Nicotinate phosphoribosyltransferase 1 (NAPRT1), Arabidopsis thaliana

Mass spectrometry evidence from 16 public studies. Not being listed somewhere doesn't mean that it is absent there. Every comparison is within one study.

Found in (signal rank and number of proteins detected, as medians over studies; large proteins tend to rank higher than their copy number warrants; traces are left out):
* cell suspension culture; #1500 of 4800 (1 study)
* seedling; #2300 of 5000 (4 studies, 1400 to 3900)
* root; #2600 of 6600 (5 studies, 1800 to 4600)
* leaf epidermis (Arabidopsis thaliana with Fusarium graminearum); #2100 of 3600 (1 study)
* shoot; #2800 of 6000 (3 studies, 1200 to 2800)
* whole plant; #3200 of 7700 (2 studies, 1600 to 4800)
* leaf epidermis; #2300 of 3700 (1 study)
* leaf; #2600 of 4300 (1 study)
* seed; #3600 of 7800 (1 study)

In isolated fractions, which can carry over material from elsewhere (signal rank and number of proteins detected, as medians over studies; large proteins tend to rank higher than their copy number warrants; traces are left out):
* cell suspension culture, soluble fraction; #1500 of 6000 (1 study)

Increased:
* Arabidopsis thaliana Col-0 plants; carbon starvation vs control with carbon: 1.6× (n=4)

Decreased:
* Arabidopsis thaliana plants; carbon starvation vs control with carbon, in atg8 nine-gene mutant: 1.7× (n=4)